Pseudomonas putida PP_4065, 3-methylcrotonyl-CoA carboxylase, beta subunit, putative

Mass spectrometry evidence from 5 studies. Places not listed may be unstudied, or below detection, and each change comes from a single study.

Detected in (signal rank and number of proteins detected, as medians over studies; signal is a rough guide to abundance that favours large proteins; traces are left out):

cultured cells — #1000 of 1800 (4 studies, 880 to 1200)

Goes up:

acetate vs glucose as carbon source, in Pseudomonas putida KT2440 wild-type strain cultures: 7.8x (n=3)
0.5 g/L isoprenol vs glucose, in Pseudomonas putida KT2440 wild-type cells carrying plasmid pTE518: 7.2x (n=2)
1 g/L isoprenol vs glucose, in Pseudomonas putida KT2440 wild-type cells carrying plasmid pTE518: 13x (n=2)
2 g/L isoprenol vs glucose, in Pseudomonas putida KT2440 wild-type cells carrying plasmid pTE518: 13x (n=2)
1 g/L isoprenol vs no isoprenol, in Pseudomonas putida KT2440 carrying an empty vector: 9.7x (n=4); this study has 4 more such comparisons

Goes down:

acetate-evolved clone vs parental strain, both grown in 100 mM acetate, in genome-reduced Pseudomonas putida KT2440 SEM1.4 cells grown on acetate minimal medium: 6x (n=4)